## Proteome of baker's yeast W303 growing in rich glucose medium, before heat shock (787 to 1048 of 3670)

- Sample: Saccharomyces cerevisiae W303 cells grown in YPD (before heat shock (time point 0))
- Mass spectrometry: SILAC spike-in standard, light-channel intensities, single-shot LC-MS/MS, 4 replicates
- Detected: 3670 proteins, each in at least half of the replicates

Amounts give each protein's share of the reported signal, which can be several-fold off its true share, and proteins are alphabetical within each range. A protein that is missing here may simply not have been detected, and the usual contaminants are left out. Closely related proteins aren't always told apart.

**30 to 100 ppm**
AAP1 (Alanine/arginine aminopeptidase); ACO2 (Homocitrate dehydratase, mitochondrial); ACP1 (Acyl carrier protein, mitochondrial); ADE17 (Bifunctional purine biosynthesis protein ADE17); ADE4 (Amidophosphoribosyltransferase); AHA1 (Hsp90 co-chaperone AHA1); AIM45 (Probable electron transfer flavoprotein subunit alpha, mitochondrial); ANT1 (Peroxisomal adenine nucleotide transporter 1); ARP2 (Actin-related protein 2); ARP7 (Actin-related protein 7); ASP1 (L-asparaginase 1).
ATP17 (ATP synthase subunit f, mitochondrial); ATP20 (ATP synthase subunit g, mitochondrial); BCP1 (Protein BCP1); BDH1 ((R,R)-butanediol dehydrogenase); BNA1 (3-hydroxyanthranilate 3,4-dioxygenase); BNA3 (Probable kynurenine--oxoglutarate transaminase BNA3); BPL1 (Biotin--protein ligase); BRE1 (E3 ubiquitin-protein ligase BRE1); BRE5 (UBP3-associated protein BRE5); BRO1 (Vacuolar-sorting protein BRO1); BRX1 (Ribosome biogenesis protein BRX1).
BZZ1 (Protein BZZ1); CAF20 (Cap-associated protein CAF20); CCS1 (Superoxide dismutase 1 copper chaperone); CHS1 (Chitin synthase 1); CHS5 (Chitin biosynthesis protein CHS5); CIT2 (Citrate synthase, peroxisomal); COX12 (Cytochrome c oxidase subunit 12, mitochondrial); CPR5 (Peptidyl-prolyl cis-trans isomerase D); CSR1 (Phosphatidylinositol transfer protein CSR1); CWP1 (Cell wall protein CWP1); DBP10 (ATP-dependent RNA helicase DBP10).
DBP9 (ATP-dependent RNA helicase DBP9); DDR48 (Stress protein DDR48); DIM1 (Dimethyladenosine transferase); DIS3 (Exosome complex exonuclease DIS3); DLD2 (D-2-hydroxyglutarate--pyruvate transhydrogenase DLD2); DPL1 (Sphingosine-1-phosphate lyase); DPM1 (Dolichol-phosphate mannosyltransferase); DYN2 (Dynein light chain 1, cytoplasmic); EAP1 (Protein EAP1); ELO3 (Fatty acid elongase 3); ELP2 (Elongator complex protein 2).
EMC4 (ER membrane protein complex subunit 4); EMP47 (Protein EMP47); ENA2/ENA5 (Sodium/potassium exporting P-type ATPase 2); ENP1 (Essential nuclear protein 1); ERG1 (Squalene epoxidase ERG1); ERG26 (Sterol-4-alpha-carboxylate 3-dehydrogenase ERG26, decarboxylating); ERG28 (Ergosterol biosynthetic protein 28); ERG3 (Delta(7)-sterol 5(6)-desaturase ERG3); ERO1 (Endoplasmic oxidoreductin-1); ERP4 (Protein ERP4); ETT1 (Enhancer of translation termination 1).
FCF2 (rRNA-processing protein FCF2); FES1 (Hsp70 nucleotide exchange factor FES1); FIS1 (Mitochondrial fission 1 protein); FSF1 (Sideroflexin FSF1); FUN30 (ATP-dependent helicase FUN30); GAR1 (H/ACA ribonucleoprotein complex subunit GAR1); GCD14 (tRNA (adenine(58)-N(1))-methyltransferase catalytic subunit TRM61); GCS1 (ADP-ribosylation factor GTPase-activating protein GCS1); GCV1 (Aminomethyltransferase, mitochondrial); GDA1 (Guanosine-diphosphatase); GIM4 (Prefoldin subunit 2).
GIN4 (Serine/threonine-protein kinase GIN4); GIS1 (Transcriptional activator/repressor GIS1); GLN1 (Glutamine synthetase); GNP1 (High-affinity glutamine permease); GPH1 (Glycogen phosphorylase); GRE3 (NADPH-dependent aldose reductase GRE3); GRX7 (Monothiol glutaredoxin-7); GSH2 (Glutathione synthetase GSH2); HEK2 (Heterogeneous nuclear rnp K-like protein 2); HEM12 (Uroporphyrinogen decarboxylase); HEM2 (Delta-aminolevulinic acid dehydratase).
HHO1 (Histone H1); HMT1 (Protein arginine N-methyltransferase 1); HPR1 (THO complex subunit HPR1); HSP42 (Heat shock protein 42); ICP55 (Intermediate cleaving peptidase 55); IDH1 (Isocitrate dehydrogenase [NAD] subunit 1, mitochondrial); IES3 (Ino eighty subunit 3); IKI3 (Elongator complex protein 1); ILV1 (Threonine dehydratase, mitochondrial); INA22 (Inner membrane assembly complex subunit 22); JIP5 (WD repeat-containing protein JIP5).
KEX1 (Pheromone-processing carboxypeptidase KEX1); KGD2 (Dihydrolipoyllysine-residue succinyltransferase component of 2-oxoglutarate dehydrogenase complex, mitochondrial); KRR1 (KRR1 small subunit processome component); KTR1 (Alpha-1,2 mannosyltransferase KTR1); LCB4 (Sphingoid long chain base kinase 4); LEU4 (2-isopropylmalate synthase); LHS1 (Heat shock protein 70 homolog LHS1); LSM4 (LSM complex subunit LSM4); MAK5 (ATP-dependent RNA helicase MAK5); MAM33 (Mitochondrial acidic protein MAM33); MAP1 (Methionine aminopeptidase 1).
MAS2 (Mitochondrial-processing peptidase subunit alpha); MCM4 (DNA replication licensing factor MCM4); MDG1 (Signal transduction protein MDG1); MGE1 (GrpE protein homolog, mitochondrial); MIC19 (MICOS complex subunit MIC19); MIC60 (MICOS complex subunit MIC60); MNN1 (Alpha-1,3-mannosyltransferase MNN1); MNN2 (Alpha-1,2-mannosyltransferase MNN2); MNP1 (Large ribosomal subunit protein bL12m); MOT3 (Transcriptional activator/repressor MOT3); MPD2 (Protein disulfide isomerase MPD2).
MPP10 (U3 small nucleolar RNA-associated protein MPP10); MRP7 (Large ribosomal subunit protein bL27m); MRPL3 (Large ribosomal subunit protein mL44); MRPL35 (Large ribosomal subunit protein mL38); MRPL7 (Large ribosomal subunit protein uL5m); MRPS5 (Small ribosomal subunit protein uS5m); MSC7 (Putative aldehyde dehydrogenase-like protein YHR039C); MYO4 (Myosin-4); NAM9 (Small ribosomal subunit protein uS4m); NAN1 (NET1-associated nuclear protein 1); NAT5 (N-alpha-acetyltransferase NAT5).
NDI1 (Rotenone-insensitive NADH-ubiquinone oxidoreductase, mitochondrial); NET1 (Nucleolar protein NET1); NIC96 (Nucleoporin NIC96); NIT3 (Omega-amidase NIT3); NMA111 (Pro-apoptotic serine protease NMA111); NMD3 (60S ribosomal export protein NMD3); NOP4 (Nucleolar protein 4); NOP53 (Ribosome biogenesis protein NOP53); NOT3 (General negative regulator of transcription subunit 3); NPA3 (GPN-loop GTPase 1); NPL4 (Nuclear protein localization protein 4).
NSR1 (Nuclear localization sequence-binding protein); NTH1 (Cytosolic neutral trehalase); NUP100 (Nucleoporin NUP100/NSP100); NUP157 (Nucleoporin NUP157); NUP57 (Nucleoporin NUP57); NUP60 (Nucleoporin NUP60); NUP82 (Nucleoporin NUP82); ODC2 (Mitochondrial 2-oxodicarboxylate carrier 2); OPI10 (Protein OPI10); PAN1 (Actin cytoskeleton-regulatory complex protein PAN1); PAN5 (2-dehydropantoate 2-reductase).
PAT1 (Deadenylation-dependent mRNA-decapping factor PAT1); PCF11 (Protein PCF11); PDR1 (Transcription factor PDR1); PDR5 (Pleiotropic ABC efflux transporter of multiple drugs); PIC2 (Mitochondrial phosphate carrier protein 2); PIL1 (Sphingolipid long chain base-responsive protein PIL1); PIS1 (CDP-diacylglycerol--inositol 3-phosphatidyltransferase); POL3 (DNA polymerase delta catalytic subunit); POM34 (Nucleoporin POM34); PPM2 (tRNA wybutosine-synthesizing protein 4); PRB1 (Cerevisin).
PRE2 (Proteasome subunit beta type-5); PRE4 (Proteasome subunit beta type-7); PRE5 (Proteasome subunit alpha type-6); PRE9 (Proteasome subunit alpha type-3); PRP43 (Pre-mRNA-splicing factor ATP-dependent RNA helicase PRP43); PRS4 (Ribose-phosphate pyrophosphokinase 4); PRX1 (Peroxiredoxin PRX1, mitochondrial); PST2 (Protoplast secreted protein 2); PTC7 (Protein phosphatase 2C homolog 7, mitochondrial); PUF3 (mRNA-binding protein PUF3); PUF4 (Pumilio homology domain family member 4).
PUT2 (Delta-1-pyrroline-5-carboxylate dehydrogenase, mitochondrial); PWP2 (Periodic tryptophan protein 2); QDR3 (Quinidine resistance protein 3); RDI1 (Rho GDP-dissociation inhibitor); REB1 (DNA-binding protein REB1); REE1 (Regulation of enolase protein 1); RFC3 (Replication factor C subunit 3); RIM1 (Single-stranded DNA-binding protein RIM1, mitochondrial); RIX1 (Pre-rRNA-processing protein RIX1); RIX7 (Ribosome biogenesis ATPase RIX7); RPA49 (DNA-directed RNA polymerase I subunit RPA49).
RPN8 (26S proteasome regulatory subunit RPN8); RPP1A (Large ribosomal subunit protein P1A); RPT1 (26S proteasome regulatory subunit 7 homolog); RPT4 (26S proteasome subunit RPT4); RRP12 (Ribosomal RNA-processing protein 12); RRP45 (Exosome complex component RRP45); RRP8 (25S rRNA (adenine(645)-N(1))-methyltransferase); RRS1 (Regulator of ribosome biosynthesis); RSN1 (Uncharacterized protein RSN1); RTN2 (Reticulon-like protein 2); RVS161 (Reduced viability upon starvation protein 161).
SAR1 (Small COPII coat GTPase SAR1); SBH2 (Protein transport protein SBH2); SCD6 (Protein SCD6); SDA1 (Protein SDA1); SDH2 (Succinate dehydrogenase [ubiquinone] iron-sulfur subunit, mitochondrial); SDO1 (Ribosome maturation protein SDO1); SEC24 (Protein transport protein SEC24); SEC62 (Translocation protein SEC62); SEC72 (Translocation protein SEC72); SER33 (D-3-phosphoglycerate dehydrogenase 2); SFB3 (SED5-binding protein 3).
SFH5 (Phosphatidylinositol transfer protein SFH5); SFM1 (Protein arginine N-methyltransferase SFM1); SKI3 (Superkiller protein 3); SLA2 (Protein SLA2); SNF7 (Vacuolar-sorting protein SNF7); SNU13 (13 kDa ribonucleoprotein-associated protein); SNU71 (U1 small nuclear ribonucleoprotein component SNU71); SPT5 (Transcription elongation factor SPT5); SRC1 (Inner nuclear membrane protein SRC1); SRP101 (Signal recognition particle receptor subunit alpha homolog); SRP68 (Signal recognition particle subunit SRP68).
SSA3 (Heat shock protein SSA3); SSS1 (Protein transport protein SSS1); STE24 (CAAX prenyl protease 1); STE4 (Guanine nucleotide-binding protein subunit beta); STR2 (Cystathionine gamma-synthase); STU1 (Protein STU1); SWH1 (Oxysterol-binding protein homolog 1); TAZ1 (Tafazzin); TCB1 (Tricalbin-1); TCB2 (Tricalbin-2); THO2 (THO complex subunit 2).
TKL2 (Transketolase 2); TMA108 (Protein TMA108); TOM22 (Mitochondrial import receptor subunit TOM22); TOM5 (Mitochondrial import receptor subunit TOM5); TPD3 (Protein phosphatase PP2A regulatory subunit A); TRM44 (tRNA (uracil-O(2)-)-methyltransferase); TSC13 (Very-long-chain enoyl-CoA reductase); TSR4 (20S rRNA accumulation protein 4); TY2B-F/TY2B-GR2/TY2B-DR2/… (Transposon Ty2-F Gag-Pol polyprotein); UBP3 (Ubiquitin carboxyl-terminal hydrolase 3); UFD2 (E4 ubiquitin-protein ligase UFD2).
UME1 (Transcriptional regulatory protein UME1); USO1 (Intracellular protein transport protein USO1); UTP13 (U3 small nucleolar RNA-associated protein 13); UTP20 (U3 small nucleolar RNA-associated protein 20); UTP4 (U3 small nucleolar RNA-associated protein 4); VBA4 (Vacuolar basic amino acid transporter 4); VID27 (Vacuolar import and degradation protein 27); VIP1 (Inositol hexakisphosphate and diphosphoinositol-pentakisphosphate kinase); YBR056W (Uncharacterized glycosyl hydrolase YBR056W); YER156C (MYG1 protein YER156C); YET3 (Endoplasmic reticulum transmembrane protein 3).
YFR016C (Uncharacterized protein YFR016C); YGR054W (Eukaryotic translation initiation factor 2A); YHR033W (Uncharacterized protein YHR033W); YJR096W (Uncharacterized oxidoreductase YJR096W); YJR142W (Uncharacterized protein YJR142W); YLH47 (LETM1 domain-containing protein YLH47, mitochondrial); YLR257W (Uncharacterized protein YLR257W); YLR287C (Uncharacterized protein YLR287C); YML079W (Uncharacterized protein YML079W); YND1 (Golgi apyrase); YNL015W (PBI2 SGDID:S000004960, Chr XIV from 605384-605611, Verified ORF, Cytosolic inhibitor of vacuolar proteinase B (PRB1), required for efficient vacuole inheritance).
YOL057W (Probable dipeptidyl peptidase 3); YOR111W (dTTP/UTP pyrophosphatase); YPK1 (Serine/threonine-protein kinase YPK1); YPL067C (Uncharacterized protein YPL067C); YPT32 (GTP-binding protein YPT32/YPT11); YPT52 (GTP-binding protein YPT52); YPT6 (GTP-binding protein YPT6); YPT7 (Ypt/Rab-type GTPase YPT7); YRB2 (Ran-specific GTPase-activating protein 2).